## Rattus norvegicus DNA repair nuclease/redox regulator APEX1 (Apex1)

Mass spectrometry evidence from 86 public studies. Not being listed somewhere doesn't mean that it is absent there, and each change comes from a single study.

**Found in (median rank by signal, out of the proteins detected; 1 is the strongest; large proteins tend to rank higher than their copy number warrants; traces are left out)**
heart primordium: #340 of 7200 (1 study)
cultured neuronal cells: #330 of 6300 (1 study)
PC12 cells: #300 of 3600 (3 studies, 93 to 520)
ovary: #270 of 2400 (1 study)
primitive heart tube: #520 of 7100 (1 study)
retina: #250 of 690 (1 study)
thymus: #650 of 3800 (1 study)
astrocytes: #640 of 3700 (1 study)
cerebral cortex: #670 of 3900 (1 study)
cardiac fibroblasts: #610 of 2800 (1 study)
cortical neurons: #670 of 3300 (2 studies, 650 to 680)
oligodendrocyte precursor cells: #690 of 3400 (1 study)
spleen: #620 of 2600 (1 study)
INS-1 cells: #880 of 5000 (1 study)
NR8383 cells: #760 of 3700 (2 studies, 750 to 770)
INS-1E cells: #1100 of 6300 (2 studies, 1000 to 1200)
R28 cells: #940 of 4200 (1 study)
RCS cells: #880 of 3400 (1 study)
lung: #1100 of 5100 (3 studies, 760 to 1400)
cardiomyocyte-neuron co-culture: #790 of 2500 (1 study)
cardiomyocytes: #940 of 3500 (4 studies, 530 to 1500)
prostate: #1200 of 3900 (1 study)
colon: #860 of 1800 (1 study)
testis: #1100 of 3000 (4 studies, 840 to 1200)
glomerulus: #1600 of 6200 (1 study)
kidney: #1300 of 4000 (6 studies, 1000 to 1600)
C6 cells: #780 of 1300 (1 study)
neurointermediate lobe of pituitary: #1900 of 7400 (2 studies, 1400 to 2400)
frontal cortex: #1800 of 6700 (1 study)
kidney tubules: #1700 of 5900 (1 study)
skeletal muscle: #1300 of 3400 (1 study)
hippocampus: #1500 of 4400 (9 studies, middle half 1300 to 2100)
Sertoli cells: #1600 of 4400 (1 study)
NR8383 macrophages: #850 of 1300 (1 study)
heart ventricle: #1100 of 2100 (1 study)
trigeminal ganglion: #1700 of 4800 (1 study)
brain: #1400 of 3300 (8 studies, middle half 1300 to 2000)
INS-1 832/13 cells: #1400 of 3200 (1 study)
atrial cardiomyocytes: #1600 of 4400 (1 study)
submandibular gland: #1700 of 4700 (1 study)
liver: #1500 of 3500 (10 studies, middle half 1300 to 1600)
bone marrow mesenchymal stromal cells: #2200 of 7300 (1 study)
nucleus accumbens: #2000 of 5900 (2 studies, 1900 to 2100)
medial amygdala: #1800 of 4500 (1 study)
cochlea: #1200 of 2000 (1 study)
right atrium: #2200 of 5700 (1 study)
spinal cord: #2200 of 5500 (4 studies, 1000 to 4200)
left atrium: #2200 of 5600 (1 study)
neocortex: #1800 of 3300 (1 study)
heart left ventricle: #1800 of 3400 (3 studies, 1800 to 2300)
left ventricle: #2500 of 5400 (1 study)
spermatocytes: #2300 of 4300 (1 study)
heart: #2300 of 4500 (6 studies, 2000 to 3500)
right ventricle: #2600 of 5300 (1 study)
spermatids: #2300 of 4200 (1 study)
lateral septum: #2400 of 3800 (1 study)

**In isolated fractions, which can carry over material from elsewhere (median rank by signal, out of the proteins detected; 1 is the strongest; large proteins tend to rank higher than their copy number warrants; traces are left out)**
PC12 cells, culture medium: #230 of 1600 (2 studies, 120 to 340)
cultured neuronal cells, culture medium: #380 of 2900 (1 study)
INS-1E cells, membranes: #810 of 9300 (1 study)
INS-1E cells, cytoplasm: #910 of 6800 (1 study)
L6 myoblasts, membranes: #1400 of 6200 (1 study)

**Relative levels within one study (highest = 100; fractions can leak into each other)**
spleen 100, testis 53, lung 42, kidney 39, down to heart 10
fractions of INS-1E cells: cytoplasm 100, membranes 78, whole 59, nucleus 14

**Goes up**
7-day myotubes vs undifferentiated myoblasts [membrane-enriched fraction of rat L6 myoblast cell line differentiated into myotubes]: 1.5× (n=3)

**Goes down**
angiotumoroid (tumor cells plus microvascular fragments) vs microvascular fragment spheroid [angiotumoroids of primary rat breast tumor cells co-cultured with adipose-derived microvascular fragments in low-attachment culture vs spheroids of rat adipose-derived microvascular fragments grown in low-attachment culture]: 1.7× (n=4)
VAMP7 knockout vs wild type [secreted proteins in the culture medium of rat PC12 cells]: 3.2× (n=3)

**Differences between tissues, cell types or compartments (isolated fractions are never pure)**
brain vs liver [Rattus norvegicus]: 1.6× higher (n=3)
nucleus vs total lysate [Rattus norvegicus INS-1E cells]: 4.5× lower (n=3)
liver vs brain [Rattus norvegicus]: 2.2× lower (n=8, technical repeats)
testis vs liver, both fresh frozen [Rattus norvegicus]: 2.3× higher (n=4)
testis vs liver [Rattus norvegicus]: 2.1× higher (n=3)